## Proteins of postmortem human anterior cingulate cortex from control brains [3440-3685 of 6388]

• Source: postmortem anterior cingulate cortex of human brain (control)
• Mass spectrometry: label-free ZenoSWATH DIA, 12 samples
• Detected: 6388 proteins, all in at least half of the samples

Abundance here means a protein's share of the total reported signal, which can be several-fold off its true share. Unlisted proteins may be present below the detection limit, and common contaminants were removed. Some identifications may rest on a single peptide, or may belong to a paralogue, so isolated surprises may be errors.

3440. ARFGEF1 (Brefeldin A-inhibited guanine nucleotide-exchange protein 1) [Q9Y6D6] | 23 ppm
3441. CACNG2 (Voltage-dependent calcium channel gamma-2 subunit) [Q9Y698] | 23 ppm
3442. VPS13D (Intermembrane lipid transfer protein VPS13D) [Q5THJ4] | 23 ppm
3443. UBE2H (Ubiquitin-conjugating enzyme E2 H) [P62256] | 23 ppm
3444. UBXN4 (UBX domain-containing protein 4) [Q92575] | 23 ppm
3445. MRPS25 (Small ribosomal subunit protein mS25) [P82663] | 23 ppm
3446. BAG5 (BAG family molecular chaperone regulator 5) [Q9UL15] | 23 ppm
3447. DDRGK1 (DDRGK domain-containing protein 1) [Q96HY6] | 23 ppm
3448. IFT27 (Intraflagellar transport protein 27 homolog) [Q9BW83] | 23 ppm
3449. MRPL46 (Large ribosomal subunit protein mL46) [Q9H2W6] | 23 ppm
3450. CEP41 (Centrosomal protein of 41 kDa) [Q9BYV8] | 23 ppm
3451. CRHBP (Corticotropin-releasing factor-binding protein) [P24387] | 23 ppm
3452. CHMP2B (Charged multivesicular body protein 2b) [Q9UQN3] | 23 ppm
3453. SRRM2 (Serine/arginine repetitive matrix protein 2) [Q9UQ35] | 23 ppm
3454. TBCK (TBC domain-containing protein kinase-like protein) [Q8TEA7] | 23 ppm
3455. GPSM1 (G-protein-signaling modulator 1) [Q86YR5] | 23 ppm
3456. NAPEPLD (N-acyl-phosphatidylethanolamine-hydrolyzing phospholipase D) [Q6IQ20] | 23 ppm
3457. RAB37 (Ras-related protein Rab-37) [Q96AX2] | 23 ppm
3458. BMPR2 (Bone morphogenetic protein receptor type-2) [Q13873] | 23 ppm
3459. MSMO1 (Methylsterol monooxygenase 1) [Q15800] | 23 ppm
3460. DNAJC3 (DnaJ homolog subfamily C member 3) [Q13217] | 23 ppm
3461. MRPS2 (Small ribosomal subunit protein uS2m) [Q9Y399] | 23 ppm
3462. ERMP1 (Endoplasmic reticulum metallopeptidase 1) [Q7Z2K6] | 23 ppm
3463. NRDC (Nardilysin) [O43847] | 23 ppm
3464. PRKAB2 (5'-AMP-activated protein kinase subunit beta-2) [O43741] | 23 ppm
3465. PIK3C2A (Phosphatidylinositol 4-phosphate 3-kinase C2 domain-containing subunit alpha) [O00443] | 23 ppm
3466. AACS (Acetoacetyl-CoA synthetase) [Q86V21] | 23 ppm
3467. PELO (Protein pelota homolog) [Q9BRX2] | 23 ppm
3468. SPRYD7 (SPRY domain-containing protein 7) [Q5W111] | 23 ppm
3469. BNIP1 (Vesicle transport protein SEC20) [Q12981] | 23 ppm
3470. PLPPR4 (Phospholipid phosphatase-related protein type 4) [Q7Z2D5] | 23 ppm
3471. SYBU (Syntabulin) [Q9NX95] | 23 ppm
3472. GDE1 (Glycerophosphodiester phosphodiesterase 1) [Q9NZC3] | 23 ppm
3473. CDH4 (Cadherin-4) [P55283] | 23 ppm
3474. PLXND1 (Plexin-D1) [Q9Y4D7] | 23 ppm
3475. PSMD10 (26S proteasome non-ATPase regulatory subunit 10) [O75832] | 23 ppm
3476. VWF (von Willebrand factor) [P04275] | 23 ppm
3477. PPFIA4 (Liprin-alpha-4) [O75335] | 23 ppm
3478. PEX19 (Peroxisomal biogenesis factor 19) [P40855] | 23 ppm
3479. LPP (Lipoma-preferred partner) [Q93052] | 23 ppm
3480. PIANP (PILR alpha-associated neural protein) [Q8IYJ0] | 23 ppm
3481. MTMR6 (Phosphatidylinositol-3,5-bisphosphate 3-phosphatase MTMR6) [Q9Y217] | 23 ppm
3482. OXA1L (Mitochondrial inner membrane protein OXA1L) [Q15070] | 23 ppm
3483. CLEC2L (C-type lectin domain family 2 member L) [P0C7M8] | 23 ppm
3484. YTHDF3 (YTH domain-containing family protein 3) [Q7Z739] | 23 ppm
3485. GPAA1 (GPI-anchor transamidase component GPAA1) [O43292] | 23 ppm
3486. USP10 (Ubiquitin carboxyl-terminal hydrolase 10) [Q14694] | 23 ppm
3487. HHATL (Protein-cysteine N-palmitoyltransferase HHAT-like protein) [Q9HCP6] | 23 ppm
3488. HYI (Putative hydroxypyruvate isomerase) [Q5T013] | 22 ppm
3489. GORASP2 (Golgi reassembly-stacking protein 2) [Q9H8Y8] | 22 ppm
3490. RAB31 (Ras-related protein Rab-31) [Q13636] | 22 ppm
3491. AGO1 (Protein argonaute-1) [Q9UL18] | 22 ppm
3492. NIBAN2 (Protein Niban 2) [Q96TA1] | 22 ppm
3493. ITGA7 (Integrin alpha-7) [Q13683] | 22 ppm
3494. FAM120C (Constitutive coactivator of PPAR-gamma-like protein 2) [Q9NX05] | 22 ppm
3495. IL17RB (Interleukin-17 receptor B) [Q9NRM6] | 22 ppm
3496. CA5B (Carbonic anhydrase 5B, mitochondrial) [Q9Y2D0] | 22 ppm
3497. FLRT2 (Leucine-rich repeat transmembrane protein FLRT2) [O43155] | 22 ppm
3498. PCBP3 (Poly(rC)-binding protein 3) [P57721] | 22 ppm
3499. ATOX1 (Copper transport protein ATOX1) [O00244] | 22 ppm
3500. AKAP10 (A-kinase anchor protein 10, mitochondrial) [O43572] | 22 ppm
3501. TP53BP1 (TP53-binding protein 1) [Q12888] | 22 ppm
3502. MAPK9 (Mitogen-activated protein kinase 9) [P45984] | 22 ppm
3503. EMC2 (ER membrane protein complex subunit 2) [Q15006] | 22 ppm
3504. LUZP1 (Leucine zipper protein 1) [Q86V48] | 22 ppm
3505. STK11 (Serine/threonine-protein kinase STK11) [Q15831] | 22 ppm
3506. TUSC3 (Dolichyl-diphosphooligosaccharide--protein glycosyltransferase subunit TUSC3) [Q13454] | 22 ppm
3507. ELP1 (Elongator complex protein 1) [O95163] | 22 ppm
3508. STBD1 (Starch-binding domain-containing protein 1) [O95210] | 22 ppm
3509. SF3A3 (Splicing factor 3A subunit 3) [Q12874] | 22 ppm
3510. ANKRD28 (Serine/threonine-protein phosphatase 6 regulatory ankyrin repeat subunit A) [O15084] | 22 ppm
3511. GSTM5 (Glutathione S-transferase Mu 5) [P46439] | 22 ppm
3512. STX8 (Syntaxin-8) [Q9UNK0] | 22 ppm
3513. DAP3 (Small ribosomal subunit protein mS29) [P51398] | 22 ppm
3514. SMU1 (WD40 repeat-containing protein SMU1) [Q2TAY7] | 22 ppm
3515. TOP2B (DNA topoisomerase 2-beta) [Q02880] | 22 ppm
3516. APIP (Methylthioribulose-1-phosphate dehydratase) [Q96GX9] | 22 ppm
3517. ARIH1 (E3 ubiquitin-protein ligase ARIH1) [Q9Y4X5] | 22 ppm
3518. BECN1 (Beclin-1) [Q14457] | 22 ppm
3519. SNX18 (Sorting nexin-18) [Q96RF0] | 22 ppm
3520. CTBP2 (C-terminal-binding protein 2) [P56545] | 22 ppm
3521. CALD1 (Caldesmon) [Q05682] | 22 ppm
3522. PALLD (Palladin) [Q8WX93] | 22 ppm
3523. CSNK1G2 (Casein kinase I isoform gamma-2) [P78368] | 22 ppm
3524. ATG16L1 (Autophagy-related protein 16-1) [Q676U5] | 22 ppm
3525. SRPK1 (SRSF protein kinase 1) [Q96SB4] | 22 ppm
3526. IGHV3-7 (Immunoglobulin heavy variable 3-7) [P01780] | 22 ppm
3527. GOPC (Golgi-associated PDZ and coiled-coil motif-containing protein) [Q9HD26] | 22 ppm
3528. ATG9A (Autophagy-related protein 9A) [Q7Z3C6] | 22 ppm
3529. SHANK1 (SH3 and multiple ankyrin repeat domains protein 1) [Q9Y566] | 22 ppm
3530. DAGLB (Diacylglycerol lipase-beta) [Q8NCG7] | 22 ppm
3531. NEK9 (Serine/threonine-protein kinase Nek9) [Q8TD19] | 22 ppm
3532. ABCF3 (ATP-binding cassette sub-family F member 3) [Q9NUQ8] | 22 ppm
3533. MFAP2 (Microfibrillar-associated protein 2) [P55001] | 22 ppm
3534. RRM2B (Ribonucleoside-diphosphate reductase subunit M2 B) [Q7LG56] | 22 ppm
3535. WDR54 (WD repeat-containing protein 54) [Q9H977] | 22 ppm
3536. CPOX (Oxygen-dependent coproporphyrinogen-III oxidase, mitochondrial) [P36551] | 22 ppm
3537. STX16 (Syntaxin-16) [O14662] | 22 ppm
3538. OLFML3 (Olfactomedin-like protein 3) [Q9NRN5] | 22 ppm
3539. PLEKHA5 (Pleckstrin homology domain-containing family A member 5) [Q9HAU0] | 22 ppm
3540. TARS3 (Threonine--tRNA ligase 2, cytoplasmic) [A2RTX5] | 22 ppm
3541. SMPD3 (Sphingomyelin phosphodiesterase 3) [Q9NY59] | 22 ppm
3542. PML (Protein PML) [P29590] | 22 ppm
3543. C6orf136 (Uncharacterized protein C6orf136) [Q5SQH8] | 22 ppm
3544. GABRA2 (Gamma-aminobutyric acid receptor subunit alpha-2) [P47869] | 22 ppm
3545. IMPACT (Protein IMPACT) [Q9P2X3] | 22 ppm
3546. MAGI1 (Membrane-associated guanylate kinase, WW and PDZ domain-containing protein 1) [Q96QZ7] | 22 ppm
3547. AMDHD2 (N-acetylglucosamine-6-phosphate deacetylase) [Q9Y303] | 22 ppm
3548. GMPPA (Mannose-1-phosphate guanylyltransferase regulatory subunit alpha) [Q96IJ6] | 22 ppm
3549. REEP6 (Receptor expression-enhancing protein 6) [Q96HR9] | 22 ppm
3550. ARL2BP (ADP-ribosylation factor-like protein 2-binding protein) [Q9Y2Y0] | 22 ppm
3551. HSD17B11 (Estradiol 17-beta-dehydrogenase 11) [Q8NBQ5] | 22 ppm
3552. MCUR1 (Mitochondrial calcium uniporter regulator 1) [Q96AQ8] | 22 ppm
3553. COL8A1 (Collagen alpha-1(VIII) chain) [P27658] | 22 ppm
3554. SNX32 (Sorting nexin-32) [Q86XE0] | 22 ppm
3555. PDPR (Pyruvate dehydrogenase phosphatase regulatory subunit, mitochondrial) [Q8NCN5] | 22 ppm
3556. RBFOX2 (RNA binding protein fox-1 homolog 2) [O43251] | 22 ppm
3557. DLGAP4 (Disks large-associated protein 4) [Q9Y2H0] | 22 ppm
3558. LYN (Tyrosine-protein kinase Lyn) [P07948] | 22 ppm
3559. B3GLCT (Beta-1,3-glucosyltransferase) [Q6Y288] | 22 ppm
3560. PNCK (Calcium/calmodulin-dependent protein kinase type 1B) [Q6P2M8] | 22 ppm
3561. FBXL18 (F-box/LRR-repeat protein 18) [Q96ME1] | 22 ppm
3562. EMILIN1 (EMILIN-1) [Q9Y6C2] | 22 ppm
3563. RETREG3 (Reticulophagy regulator 3) [Q86VR2] | 22 ppm
3564. WDR31 (WD repeat-containing protein 31) [Q8NA23] | 22 ppm
3565. APOB (Apolipoprotein B-100) [P04114] | 22 ppm
3566. PYCR2 (Pyrroline-5-carboxylate reductase 2) [Q96C36] | 22 ppm
3567. FBXL15 (F-box/LRR-repeat protein 15) [Q9H469] | 22 ppm
3568. SH3PXD2A (SH3 and PX domain-containing protein 2A) [Q5TCZ1] | 22 ppm
3569. CASTOR2 (Cytosolic arginine sensor for mTORC1 subunit 2) [A6NHX0] | 22 ppm
3570. ACAD10 (Acyl-CoA dehydrogenase family member 10) [Q6JQN1] | 21 ppm
3571. SV2C (Synaptic vesicle glycoprotein 2C) [Q496J9] | 21 ppm
3572. PDE1C (Dual specificity calcium/calmodulin-dependent 3',5'-cyclic nucleotide phosphodiesterase 1C) [Q14123] | 21 ppm
3573. ARMT1 (Damage-control phosphatase ARMT1) [Q9H993] | 21 ppm
3574. LRG1 (Leucine-rich alpha-2-glycoprotein) [P02750] | 21 ppm
3575. SLC16A7 (Monocarboxylate transporter 2) [O60669] | 21 ppm
3576. TMX2 (Thioredoxin-related transmembrane protein 2) [Q9Y320] | 21 ppm
3577. PITPNM2 (Membrane-associated phosphatidylinositol transfer protein 2) [Q9BZ72] | 21 ppm
3578. RBM4 (RNA-binding protein 4) [Q9BWF3] | 21 ppm
3579. UBE3C (Ubiquitin-protein ligase E3C) [Q15386] | 21 ppm
3580. TMEM230 (Transmembrane protein 230) [Q96A57] | 21 ppm
3581. COL21A1 (Collagen alpha-1(XXI) chain) [Q96P44] | 21 ppm
3582. ZC3HAV1 (Zinc finger CCCH-type antiviral protein 1) [Q7Z2W4] | 21 ppm
3583. HIP1 (Huntingtin-interacting protein 1) [O00291] | 21 ppm
3584. ULK3 (Serine/threonine-protein kinase ULK3) [Q6PHR2] | 21 ppm
3585. TENM4 (Teneurin-4) [Q6N022] | 21 ppm
3586. BORCS5 (BLOC-1-related complex subunit 5) [Q969J3] | 21 ppm
3587. SUSD2 (Sushi domain-containing protein 2) [Q9UGT4] | 21 ppm
3588. ALOX5AP (Arachidonate 5-lipoxygenase-activating protein) [P20292] | 21 ppm
3589. CD38 (ADP-ribosyl cyclase/cyclic ADP-ribose hydrolase 1) [P28907] | 21 ppm
3590. SLC27A2 (Long-chain fatty acid transport protein 2) [O14975] | 21 ppm
3591. TMEM178B (Transmembrane protein 178B) [H3BS89] | 21 ppm
3592. MRPL37 (Large ribosomal subunit protein mL37) [Q9BZE1] | 21 ppm
3593. CNTNAP4 (Contactin-associated protein-like 4) [Q9C0A0] | 21 ppm
3594. RNMT (mRNA cap guanine-N(7) methyltransferase) [O43148] | 21 ppm
3595. EBP (3-beta-hydroxysteroid-Delta(8),Delta(7)-isomerase) [Q15125] | 21 ppm
3596. RASA2 (Ras GTPase-activating protein 2) [Q15283] | 21 ppm
3597. SNRPF (Small nuclear ribonucleoprotein F) [P62306] | 21 ppm
3598. ZFR (Zinc finger RNA-binding protein) [Q96KR1] | 21 ppm
3599. PPP1R12B (Protein phosphatase 1 regulatory subunit 12B) [O60237] | 21 ppm
3600. COL5A2 (Collagen alpha-2(V) chain) [P05997] | 21 ppm
3601. RGS14 (Regulator of G-protein signaling 14) [O43566] | 21 ppm
3602. SPTA1 (Spectrin alpha chain, erythrocytic 1) [P02549] | 21 ppm
3603. TECPR2 (Tectonin beta-propeller repeat-containing protein 2) [O15040] | 21 ppm
3604. H1-10 (Histone H1.10) [Q92522] | 21 ppm
3605. OLFM2 (Noelin-2) [O95897] | 21 ppm
3606. ACBD5 (Acyl-CoA-binding domain-containing protein 5) [Q5T8D3] | 21 ppm
3607. RIMOC1 (RAB7A-interacting MON1-CCZ1 complex subunit 1) [A6NDU8] | 21 ppm
3608. LAMTOR5 (Ragulator complex protein LAMTOR5) [O43504] | 21 ppm
3609. FBXL20 (F-box/LRR-repeat protein 20) [Q96IG2] | 21 ppm
3610. OGFR (Opioid growth factor receptor) [Q9NZT2] | 21 ppm
3611. GOLGA7 (Golgin subfamily A member 7) [Q7Z5G4] | 21 ppm
3612. VPS26C (Vacuolar protein sorting-associated protein 26C) [O14972] | 21 ppm
3613. CHMP7 (Charged multivesicular body protein 7) [Q8WUX9] | 21 ppm
3614. GLRX (Glutaredoxin-1) [P35754] | 21 ppm
3615. TAX1BP1 (Tax1-binding protein 1) [Q86VP1] | 21 ppm
3616. RABAC1 (Prenylated Rab acceptor protein 1) [Q9UI14] | 21 ppm
3617. ITPKB (Inositol-trisphosphate 3-kinase B) [P27987] | 21 ppm
3618. VPS35L (VPS35 endosomal protein-sorting factor-like) [Q7Z3J2] | 21 ppm
3619. TMEM132B (Transmembrane protein 132B) [Q14DG7] | 21 ppm
3620. PCDHGC3 (Protocadherin gamma-C3) [Q9UN70] | 21 ppm
3621. OSBPL2 (Oxysterol-binding protein-related protein 2) [Q9H1P3] | 21 ppm
3622. NUP93 (Nuclear pore complex protein Nup93) [Q8N1F7] | 21 ppm
3623. ARRB2 (Beta-arrestin-2) [P32121] | 21 ppm
3624. BPIFB1 (BPI fold-containing family B member 1) [Q8TDL5] | 21 ppm
3625. GBF1 (Golgi-specific brefeldin A-resistance guanine nucleotide exchange factor 1) [Q92538] | 21 ppm
3626. SACS (Sacsin) [Q9NZJ4] | 21 ppm
3627. SRSF3 (Serine/arginine-rich splicing factor 3) [P84103] | 21 ppm
3628. SRSF10 (Serine/arginine-rich splicing factor 10) [O75494] | 21 ppm
3629. THTPA (Thiamine-triphosphatase) [Q9BU02] | 21 ppm
3630. MIPEP (Mitochondrial intermediate peptidase) [Q99797] | 21 ppm
3631. BLTP3B (Bridge-like lipid transfer protein family member 3B) [A0JNW5] | 21 ppm
3632. PRPF31 (U4/U6 small nuclear ribonucleoprotein Prp31) [Q8WWY3] | 21 ppm
3633. STRN4 (Striatin-4) [Q9NRL3] | 21 ppm
3634. DENND1A (DENN domain-containing protein 1A) [Q8TEH3] | 21 ppm
3635. HECTD1 (E3 ubiquitin-protein ligase HECTD1) [Q9ULT8] | 21 ppm
3636. APC (Adenomatous polyposis coli protein) [P25054] | 21 ppm
3637. CAD (Multifunctional protein CAD) [P27708] | 21 ppm
3638. RBM12 (RNA-binding protein 12) [Q9NTZ6] | 21 ppm
3639. AKAP1 (A-kinase anchor protein 1, mitochondrial) [Q92667] | 21 ppm
3640. MRPL13 (Large ribosomal subunit protein uL13m) [Q9BYD1] | 21 ppm
3641. DNAJB14 (DnaJ homolog subfamily B member 14) [Q8TBM8] | 21 ppm
3642. EIF2B4 (Translation initiation factor eIF2B subunit delta) [Q9UI10] | 21 ppm
3643. GRM1 (Metabotropic glutamate receptor 1) [Q13255] | 21 ppm
3644. CLIP3 (CAP-Gly domain-containing linker protein 3) [Q96DZ5] | 21 ppm
3645. TATDN1 (Deoxyribonuclease TATDN1) [Q6P1N9] | 20 ppm
3646. PLAAT3 (Phospholipase A and acyltransferase 3) [P53816] | 20 ppm
3647. SDHC (Succinate dehydrogenase cytochrome b560 subunit, mitochondrial) [Q99643] | 20 ppm
3648. HARS2 (Histidine--tRNA ligase, mitochondrial) [P49590] | 20 ppm
3649. NUP205 (Nuclear pore complex protein Nup205) [Q92621] | 20 ppm
3650. RIMS2 (Regulating synaptic membrane exocytosis protein 2) [Q9UQ26] | 20 ppm
3651. USP31 (Ubiquitin carboxyl-terminal hydrolase 31) [Q70CQ4] | 20 ppm
3652. STX5 (Syntaxin-5) [Q13190] | 20 ppm
3653. MAST3 (Microtubule-associated serine/threonine-protein kinase 3) [O60307] | 20 ppm
3654. SRP72 (Signal recognition particle subunit SRP72) [O76094] | 20 ppm
3655. DIS3L2 (DIS3-like exonuclease 2) [Q8IYB7] | 20 ppm
3656. DMXL1 (DmX-like protein 1) [Q9Y485] | 20 ppm
3657. ATG5 (Autophagy protein 5) [Q9H1Y0] | 20 ppm
3658. BRCC3 (Lys-63-specific deubiquitinase BRCC36) [P46736] | 20 ppm
3659. AKR7A3 (Aldo-keto reductase family 7 member A3) [O95154] | 20 ppm
3660. BPNT2 (Golgi-resident adenosine 3',5'-bisphosphate 3'-phosphatase) [Q9NX62] | 20 ppm
3661. MESD (LRP chaperone MESD) [Q14696] | 20 ppm
3662. ENTPD3 (Ectonucleoside triphosphate diphosphohydrolase 3) [O75355] | 20 ppm
3663. SERPINB7 (Serpin B7) [O75635] | 20 ppm
3664. YIPF4 (Protein YIPF4) [Q9BSR8] | 20 ppm
3665. CPQ (Carboxypeptidase Q) [Q9Y646] | 20 ppm
3666. SLC25A36 (Solute carrier family 25 member 36) [Q96CQ1] | 20 ppm
3667. SETD7 (Histone-lysine N-methyltransferase SETD7) [Q8WTS6] | 20 ppm
3668. DNAJC10 (DnaJ homolog subfamily C member 10) [Q8IXB1] | 20 ppm
3669. NUAK1 (NUAK family SNF1-like kinase 1) [O60285] | 20 ppm
3670. PI4KB (Phosphatidylinositol 4-kinase beta) [Q9UBF8] | 20 ppm
3671. MKKS (Alternative protein MKKS) [Q9HB66] | 20 ppm
3672. C9orf72 (Guanine nucleotide exchange factor C9orf72) [Q96LT7] | 20 ppm
3673. DDX23 (Probable ATP-dependent RNA helicase DDX23) [Q9BUQ8] | 20 ppm
3674. CNNM2 (Metal transporter CNNM2) [Q9H8M5] | 20 ppm
3675. SLC20A2 (Sodium-dependent phosphate transporter 2) [Q08357] | 20 ppm
3676. CD14 (Monocyte differentiation antigen CD14) [P08571] | 20 ppm
3677. PPTC7 (Protein phosphatase PTC7 homolog) [Q8NI37] | 20 ppm
3678. PGAP1 (GPI inositol-deacylase) [Q75T13] | 20 ppm
3679. PTPRT (Receptor-type tyrosine-protein phosphatase T) [O14522] | 20 ppm
3680. WDR91 (WD repeat-containing protein 91) [A4D1P6] | 20 ppm
3681. PALS1 (Protein PALS1) [Q8N3R9] | 20 ppm
3682. FAT3 (Protocadherin Fat 3) [Q8TDW7] | 20 ppm
3683. TMEM70 (Transmembrane protein 70, mitochondrial) [Q9BUB7] | 20 ppm
3684. NDUFAF5 (Arginine-hydroxylase NDUFAF5, mitochondrial) [Q5TEU4] | 20 ppm
3685. SORCS2 (VPS10 domain-containing receptor SorCS2) [Q96PQ0] | 20 ppm